Title: Cricetulus griseus I79_009544 (Laminin subunit gamma-1) [G3HG25]

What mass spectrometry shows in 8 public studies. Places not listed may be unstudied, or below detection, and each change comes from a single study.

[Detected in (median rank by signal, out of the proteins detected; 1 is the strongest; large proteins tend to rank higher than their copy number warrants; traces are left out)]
CHO-K1GS cells — no. 110 of 4700 (1 study)
CHO cells — no. 210 of 1100 (1 study)
CHO-K1 cells — no. 400 of 3700 (4 studies, 180 to 580)
V79 cells — no. 1400 of 2200 (1 study)

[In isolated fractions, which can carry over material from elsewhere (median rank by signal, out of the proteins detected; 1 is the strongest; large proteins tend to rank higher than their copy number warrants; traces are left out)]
CHO-K1 cells, extracellular vesicles — no. 45 of 280 (1 study)
CHO cells, subcellular fractions pooled — no. 290 of 4600 (1 study)
CHO cells, culture medium — no. 410 of 1400 (1 study)

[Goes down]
stationary phase (168 h) vs exponential growth phase (96 h), in non-antibody-producing CHO-K1GS cells grown in shake-flask culture: 4.5× (n=4)